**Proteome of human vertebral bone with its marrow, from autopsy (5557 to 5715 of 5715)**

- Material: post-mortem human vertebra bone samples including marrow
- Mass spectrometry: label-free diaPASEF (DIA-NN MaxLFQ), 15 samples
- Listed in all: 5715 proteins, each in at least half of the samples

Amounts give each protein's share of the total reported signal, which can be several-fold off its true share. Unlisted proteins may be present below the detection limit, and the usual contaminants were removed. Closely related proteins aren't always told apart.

5557. CORO2B (Coronin-2B) [Q9UQ03] | 4.8 ppm, seen in 9 of 15
5558. TTI2 (TELO2-interacting protein 2) [Q6NXR4] | 4.7 ppm, seen in 10 of 15
5559. SPEN (Msx2-interacting protein) [Q96T58] | 4.7 ppm, seen in 8 of 15
5560. NIN (Ninein) [Q8N4C6] | 4.7 ppm, seen in 10 of 15
5561. GYG2 (Glycogenin-2) [O15488] | 4.7 ppm, seen in 10 of 15
5562. MRPL3 (Large ribosomal subunit protein uL3m) [P09001] | 4.7 ppm, seen in 8 of 15
5563. FAS (Tumor necrosis factor receptor superfamily member 6) [P25445] | 4.7 ppm, seen in 13 of 15
5564. OXSM (3-oxoacyl-[acyl-carrier-protein] synthase, mitochondrial) [Q9NWU1] | 4.7 ppm, seen in 8 of 15
5565. IGHV3OR15-7 (Immunoglobulin heavy variable 3/OR15-7 (pseudogene)) [A0A075B7D8] | 4.7 ppm, seen in 9 of 15
5566. NFIC/NFIA/NFIX (Nuclear factor 1 C-type) [P08651] | 4.7 ppm, seen in 9 of 15
5567. MGAT5 (Alpha-1,6-mannosylglycoprotein 6-beta-N-acetylglucosaminyltransferase A) [Q09328] | 4.7 ppm, seen in 14 of 15
5568. TARBP1 (tRNA (guanosine(18)-2'-O)-methyltransferase TARBP1) [Q13395] | 4.7 ppm, seen in 8 of 15
5569. IPO13 (Importin-13) [O94829] | 4.6 ppm, seen in 8 of 15
5570. NOL3 (Nucleolar protein 3) [O60936] | 4.6 ppm, seen in 9 of 15
5571. PCK1 (Phosphoenolpyruvate carboxykinase, cytosolic [GTP]) [P35558] | 4.6 ppm, seen in 9 of 15
5572. TGFBR1 (TGF-beta receptor type-1) [P36897] | 4.6 ppm, seen in 9 of 15
5573. FIG4 (Polyphosphoinositide phosphatase) [Q92562] | 4.6 ppm, seen in 13 of 15
5574. LPA (Apolipoprotein(a)) [P08519] | 4.6 ppm, seen in 9 of 15
5575. AKAP11 (A-kinase anchor protein 11) [Q9UKA4] | 4.6 ppm, seen in 9 of 15
5576. APOBEC3A/APOBEC3B (DNA dC->dU-editing enzyme APOBEC-3A) [P31941] | 4.6 ppm, seen in 9 of 15
5577. CENPO (Centromere protein O) [Q9BU64] | 4.6 ppm, seen in 8 of 15
5578. SLC9A6 (Sodium/hydrogen exchanger 6) [Q92581] | 4.6 ppm, seen in 12 of 15
5579. LEPR (Leptin receptor) [P48357] | 4.6 ppm, seen in 9 of 15
5580. SERINC1 (Serine incorporator 1) [Q9NRX5] | 4.6 ppm, seen in 10 of 15
5581. EIF4E2 (Eukaryotic translation initiation factor 4E type 2) [O60573] | 4.5 ppm, seen in 9 of 15
5582. CRBN (Protein cereblon) [Q96SW2] | 4.5 ppm, seen in 9 of 15
5583. SDHD (Succinate dehydrogenase [ubiquinone] cytochrome b small subunit, mitochondrial) [O14521] | 4.5 ppm, seen in 9 of 15
5584. MED18 (Mediator of RNA polymerase II transcription subunit 18) [Q9BUE0] | 4.5 ppm, seen in 10 of 15
5585. FKBP7 (Peptidyl-prolyl cis-trans isomerase FKBP7) [Q9Y680] | 4.5 ppm, seen in 10 of 15
5586. FMC1 (Protein FMC1 homolog) [Q96HJ9] | 4.4 ppm, seen in 8 of 15
5587. SDSL (Serine dehydratase-like) [Q96GA7] | 4.4 ppm, seen in 13 of 15
5588. MICALL2 (MICAL-like protein 2) [Q8IY33] | 4.4 ppm, seen in 8 of 15
5589. SLMAP (Sarcolemmal membrane-associated protein) [Q14BN4] | 4.4 ppm, seen in 8 of 15
5590. MED24 (Mediator of RNA polymerase II transcription subunit 24) [O75448] | 4.4 ppm, seen in 11 of 15
5591. EPG5 (Ectopic P granules protein 5 homolog) [Q9HCE0] | 4.4 ppm, seen in 10 of 15
5592. RANGRF (Ran guanine nucleotide release factor) [Q9HD47] | 4.4 ppm, seen in 9 of 15
5593. ANKRD13D (Ankyrin repeat domain-containing protein 13D) [Q6ZTN6] | 4.4 ppm, seen in 8 of 15
5594. CEP250 (Centrosome-associated protein CEP250) [Q9BV73] | 4.4 ppm, seen in 8 of 15
5595. LARP4 (La-related protein 4) [Q71RC2] | 4.3 ppm, seen in 12 of 15
5596. SQSTM1 (Sequestosome-1) [Q13501] | 4.3 ppm, seen in 8 of 15
5597. MAST3 (Microtubule-associated serine/threonine-protein kinase 3) [O60307] | 4.3 ppm, seen in 9 of 15
5598. ERCC5 (DNA excision repair protein ERCC-5) [P28715] | 4.3 ppm, seen in 11 of 15
5599. SMARCD1 (SWI/SNF-related matrix-associated actin-dependent regulator of chromatin subfamily D member 1) [Q96GM5] | 4.3 ppm, seen in 9 of 15
5600. RFESD (Rieske domain-containing protein) [Q8TAC1] | 4.2 ppm, seen in 9 of 15
5601. PRORP (Mitochondrial ribonuclease P catalytic subunit) [O15091] | 4.2 ppm, seen in 9 of 15
5602. NELFE (Negative elongation factor E) [P18615] | 4.2 ppm, seen in 9 of 15
5603. SNX30 (Sorting nexin-30) [Q5VWJ9] | 4.2 ppm, seen in 8 of 15
5604. S100A16 (Protein S100-A16) [Q96FQ6] | 4.2 ppm
5605. ADGRE3 (Adhesion G protein-coupled receptor E3) [Q9BY15] | 4.2 ppm, seen in 9 of 15
5606. MED14 (Mediator of RNA polymerase II transcription subunit 14) [O60244] | 4.2 ppm, seen in 13 of 15
5607. NAGPA (N-acetylglucosamine-1-phosphodiester alpha-N-acetylglucosaminidase) [Q9UK23] | 4.2 ppm, seen in 8 of 15
5608. ADCY7 (Adenylate cyclase type 7) [P51828] | 4.2 ppm, seen in 9 of 15
5609. KHNYN (Protein KHNYN) [O15037] | 4.2 ppm, seen in 8 of 15
5610. ECT2 (Protein ECT2) [Q9H8V3] | 4.1 ppm, seen in 8 of 15
5611. ANKLE2 (Ankyrin repeat and LEM domain-containing protein 2) [Q86XL3] | 4.1 ppm, seen in 10 of 15
5612. CCPG1 (Cell cycle progression protein 1) [Q9ULG6] | 4.1 ppm, seen in 9 of 15
5613. NFKBIE (NF-kappa-B inhibitor epsilon) [O00221] | 4.1 ppm, seen in 8 of 15
5614. ZAP70 (Tyrosine-protein kinase ZAP-70) [P43403] | 4 ppm, seen in 9 of 15
5615. TBC1D25 (TBC1 domain family member 25) [Q3MII6] | 4 ppm, seen in 9 of 15
5616. SIK3 (Serine/threonine-protein kinase SIK3) [Q9Y2K2] | 4 ppm, seen in 9 of 15
5617. ITGAD (Integrin alpha-D) [Q13349] | 4 ppm, seen in 10 of 15
5618. ABCG2 (Broad substrate specificity ATP-binding cassette transporter ABCG2) [Q9UNQ0] | 4 ppm, seen in 8 of 15
5619. AMACR (Alpha-methylacyl-CoA racemase) [Q9UHK6] | 3.9 ppm, seen in 8 of 15
5620. PLOD2 (Procollagen-lysine,2-oxoglutarate 5-dioxygenase 2) [O00469] | 3.9 ppm, seen in 11 of 15
5621. NUDT9 (ADP-ribose pyrophosphatase, mitochondrial) [Q9BW91] | 3.9 ppm, seen in 12 of 15
5622. C2CD2L (Phospholipid transfer protein C2CD2L) [O14523] | 3.9 ppm, seen in 13 of 15
5623. MMAA (Methylmalonic aciduria type A protein, mitochondrial) [Q8IVH4] | 3.9 ppm, seen in 12 of 15
5624. CD4 (T-cell surface glycoprotein CD4) [P01730] | 3.9 ppm, seen in 8 of 15
5625. KCNN4 (Intermediate conductance calcium-activated potassium channel protein 4) [O15554] | 3.9 ppm, seen in 9 of 15
5626. IGLC7 (Immunoglobulin lambda constant 7) [A0M8Q6] | 3.9 ppm, seen in 10 of 15
5627. RPS6KB2 (Ribosomal protein S6 kinase beta-2) [Q9UBS0] | 3.8 ppm, seen in 8 of 15
5628. RAB34 (Ras-related protein Rab-34) [Q9BZG1] | 3.8 ppm, seen in 8 of 15
5629. MAP1A (Microtubule-associated protein 1A) [P78559] | 3.8 ppm, seen in 9 of 15
5630. FBP2 (Fructose-1,6-bisphosphatase isozyme 2) [O00757] | 3.8 ppm, seen in 8 of 15
5631. INTS4 (Integrator complex subunit 4) [Q96HW7] | 3.8 ppm, seen in 14 of 15
5632. GUF1 (Translation factor GUF1, mitochondrial) [Q8N442] | 3.8 ppm, seen in 9 of 15
5633. MLST8 (Target of rapamycin complex subunit LST8) [Q9BVC4] | 3.8 ppm, seen in 9 of 15
5634. GALNT6 (Polypeptide N-acetylgalactosaminyltransferase 6) [Q8NCL4] | 3.8 ppm, seen in 12 of 15
5635. GTF2H1 (General transcription factor IIH subunit 1) [P32780] | 3.7 ppm, seen in 12 of 15
5636. RAB3IP (Rab-3A-interacting protein) [Q96QF0] | 3.7 ppm, seen in 9 of 15
5637. FNDC3B (Fibronectin type III domain-containing protein 3B) [Q53EP0] | 3.7 ppm, seen in 9 of 15
5638. CASC3 (Protein CASC3) [O15234] | 3.7 ppm, seen in 9 of 15
5639. DIS3L2 (DIS3-like exonuclease 2) [Q8IYB7] | 3.7 ppm, seen in 8 of 15
5640. OCRL (Inositol polyphosphate 5-phosphatase OCRL) [Q01968] | 3.6 ppm, seen in 9 of 15
5641. VWA1 (von Willebrand factor A domain-containing protein 1) [Q6PCB0] | 3.6 ppm, seen in 9 of 15
5642. KANK3 (KN motif and ankyrin repeat domain-containing protein 3) [Q6NY19] | 3.6 ppm, seen in 9 of 15
5643. FHIP1B (FHF complex subunit HOOK-interacting protein 1B) [Q8N612] | 3.6 ppm, seen in 11 of 15
5644. RFK (Riboflavin kinase) [Q969G6] | 3.6 ppm, seen in 8 of 15
5645. ARL4A (ADP-ribosylation factor-like protein 4A) [P40617] | 3.5 ppm, seen in 11 of 15
5646. EXD2 (Exonuclease 3'-5' domain-containing protein 2) [Q9NVH0] | 3.5 ppm, seen in 10 of 15
5647. EP400 (E1A-binding protein p400) [Q96L91] | 3.5 ppm, seen in 8 of 15
5648. SLC2A5 (Solute carrier family 2, facilitated glucose transporter member 5) [P22732] | 3.4 ppm, seen in 13 of 15
5649. RIMOC1 (RAB7A-interacting MON1-CCZ1 complex subunit 1) [A6NDU8] | 3.4 ppm, seen in 11 of 15
5650. ARL6 (ADP-ribosylation factor-like protein 6) [Q9H0F7] | 3.4 ppm, seen in 10 of 15
5651. POLR3F (DNA-directed RNA polymerase III subunit RPC6) [Q9H1D9] | 3.4 ppm, seen in 8 of 15
5652. NUBPL (Iron-sulfur cluster transfer protein NUBPL) [Q8TB37] | 3.4 ppm, seen in 9 of 15
5653. FAM3A (Protein FAM3A) [P98173] | 3.4 ppm, seen in 10 of 15
5654. RILPL1 (RILP-like protein 1) [Q5EBL4] | 3.4 ppm, seen in 13 of 15
5655. HLA-DMA (HLA class II histocompatibility antigen, DM alpha chain) [P28067] | 3.3 ppm, seen in 8 of 15
5656. LRCH1 (Leucine-rich repeat and calponin homology domain-containing protein 1) [Q9Y2L9] | 3.3 ppm, seen in 9 of 15
5657. WASHC3 (WASH complex subunit 3) [Q9Y3C0] | 3.3 ppm, seen in 9 of 15
5658. KCNAB1 (Voltage-gated potassium channel subunit beta-1) [Q14722] | 3.3 ppm, seen in 8 of 15
5659. ELP6 (Elongator complex protein 6) [Q0PNE2] | 3.3 ppm, seen in 10 of 15
5660. GSTCD (Glutathione S-transferase C-terminal domain-containing protein) [Q8NEC7] | 3.3 ppm, seen in 10 of 15
5661. RAB30 (Ras-related protein Rab-30) [Q15771] | 3.3 ppm, seen in 10 of 15
5662. ATL1 (Atlastin-1) [Q8WXF7] | 3.2 ppm, seen in 8 of 15
5663. SKAP1 (Src kinase-associated phosphoprotein 1) [Q86WV1] | 3.2 ppm, seen in 10 of 15
5664. DNMBP (Dynamin-binding protein) [Q6XZF7] | 3.2 ppm, seen in 8 of 15
5665. H1-1 (Histone H1.1) [Q02539] | 3.2 ppm, seen in 9 of 15
5666. AP5B1 (AP-5 complex subunit beta-1) [Q2VPB7] | 3.2 ppm, seen in 10 of 15
5667. FGGY (FGGY carbohydrate kinase domain-containing protein) [Q96C11] | 3.1 ppm, seen in 8 of 15
5668. VARS2 (Valine--tRNA ligase, mitochondrial) [Q5ST30] | 3.1 ppm, seen in 8 of 15
5669. MRPL20 (Large ribosomal subunit protein bL20m) [Q9BYC9] | 3 ppm, seen in 8 of 15
5670. AGAP3 (Arf-GAP with GTPase, ANK repeat and PH domain-containing protein 3) [Q96P47] | 3 ppm, seen in 8 of 15
5671. ZC3H4 (Zinc finger CCCH domain-containing protein 4) [Q9UPT8] | 3 ppm, seen in 9 of 15
5672. DCLK1 (Serine/threonine-protein kinase DCLK1) [O15075] | 3 ppm, seen in 8 of 15
5673. SLC41A3 (Solute carrier family 41 member 3) [Q96GZ6] | 2.9 ppm, seen in 12 of 15
5674. KIAA0513 (Uncharacterized protein KIAA0513) [O60268] | 2.8 ppm, seen in 12 of 15
5675. SLC33A1 (Acetyl-coenzyme A transporter 1) [O00400] | 2.8 ppm, seen in 10 of 15
5676. CARNMT1 (Carnosine N-methyltransferase) [Q8N4J0] | 2.8 ppm, seen in 8 of 15
5677. RNF207 (RING finger protein 207) [Q6ZRF8] | 2.8 ppm, seen in 9 of 15
5678. SMARCAD1 (SWI/SNF-related matrix-associated actin-dependent regulator of chromatin subfamily A containing DEAD/H box 1) [Q9H4L7] | 2.7 ppm, seen in 11 of 15
5679. FBXO45 (F-box/SPRY domain-containing protein 1) [P0C2W1] | 2.7 ppm, seen in 8 of 15
5680. HACL1 (2-hydroxyacyl-CoA lyase 1) [Q9UJ83] | 2.7 ppm, seen in 8 of 15
5681. SPATA20 (Spermatogenesis-associated protein 20) [Q8TB22] | 2.7 ppm, seen in 10 of 15
5682. PUM1 (Pumilio homolog 1) [Q14671] | 2.7 ppm, seen in 10 of 15
5683. FBXL8 (F-box/LRR-repeat protein 8) [Q96CD0] | 2.6 ppm, seen in 8 of 15
5684. ZNF598 (E3 ubiquitin-protein ligase ZNF598) [Q86UK7] | 2.6 ppm, seen in 8 of 15
5685. CPEB4 (Cytoplasmic polyadenylation element-binding protein 4) [Q17RY0] | 2.5 ppm, seen in 9 of 15
5686. NGFR (Tumor necrosis factor receptor superfamily member 16) [P08138] | 2.5 ppm, seen in 8 of 15
5687. CHTOP (Chromatin target of PRMT1 protein) [Q9Y3Y2] | 2.5 ppm, seen in 8 of 15
5688. ASB3 (Ankyrin repeat and SOCS box protein 3) [Q9Y575] | 2.5 ppm, seen in 8 of 15
5689. ACAD10 (Acyl-CoA dehydrogenase family member 10) [Q6JQN1] | 2.4 ppm, seen in 9 of 15
5690. WHR1 (Winged helix repair factor 1) [P49842] | 2.4 ppm, seen in 8 of 15
5691. UPRT (Uracil phosphoribosyltransferase homolog) [Q96BW1] | 2.3 ppm, seen in 9 of 15
5692. ADIRF (Adipogenesis regulatory factor) [Q15847] | 2.3 ppm, seen in 8 of 15
5693. LRR1 (Leucine-rich repeat protein 1) [Q96L50] | 2.3 ppm, seen in 8 of 15
5694. PIGR (Polymeric immunoglobulin receptor) [P01833] | 2.3 ppm, seen in 8 of 15
5695. COQ8B (Atypical kinase COQ8B, mitochondrial) [Q96D53] | 2.2 ppm, seen in 8 of 15
5696. PDCD2 (Programmed cell death protein 2) [Q16342] | 2.2 ppm, seen in 8 of 15
5697. NGDN (Neuroguidin) [Q8NEJ9] | 2.2 ppm, seen in 8 of 15
5698. SCYL3 (Protein-associating with the carboxyl-terminal domain of ezrin) [Q8IZE3] | 2.2 ppm, seen in 8 of 15
5699. DDX60L (Probable ATP-dependent RNA helicase DDX60-like) [Q5H9U9] | 2.2 ppm, seen in 9 of 15
5700. TMF1 (TATA element modulatory factor) [P82094] | 2.1 ppm, seen in 8 of 15
5701. TMEM102 (Transmembrane protein 102) [Q8N9M5] | 2.1 ppm, seen in 12 of 15
5702. MRPS21 (Small ribosomal subunit protein bS21m) [P82921] | 2.1 ppm, seen in 10 of 15
5703. PKN2 (Serine/threonine-protein kinase N2) [Q16513] | 2 ppm, seen in 10 of 15
5704. DHX33 (ATP-dependent RNA helicase DHX33) [Q9H6R0] | 2 ppm, seen in 8 of 15
5705. ERCC4 (DNA repair endonuclease XPF) [Q92889] | 1.9 ppm, seen in 8 of 15
5706. ICAM2 (Intercellular adhesion molecule 2) [P13598] | 1.8 ppm, seen in 10 of 15
5707. OGFOD2 (2-oxoglutarate and iron-dependent oxygenase domain-containing protein 2) [Q6N063] | 1.8 ppm, seen in 9 of 15
5708. TJAP1 (Tight junction-associated protein 1) [Q5JTD0] | 1.8 ppm, seen in 9 of 15
5709. TNRC6B (Trinucleotide repeat-containing gene 6B protein) [Q9UPQ9] | 1.7 ppm, seen in 9 of 15
5710. KIF18B (Kinesin-like protein KIF18B) [Q86Y91] | 1.7 ppm, seen in 8 of 15
5711. MLX (Max-like protein X) [Q9UH92] | 1.6 ppm, seen in 9 of 15
5712. ZNF629 (Zinc finger protein 629) [Q9UEG4] | 1.4 ppm, seen in 9 of 15
5713. TSC22D1 (TSC22 domain family protein 1) [Q15714] | 1.4 ppm, seen in 8 of 15
5714. TTC17 (Tetratricopeptide repeat protein 17) [Q96AE7] | 1.4 ppm, seen in 8 of 15
5715. SPNS3 (Protein spinster homolog 3) [Q6ZMD2] | 1.3 ppm, seen in 9 of 15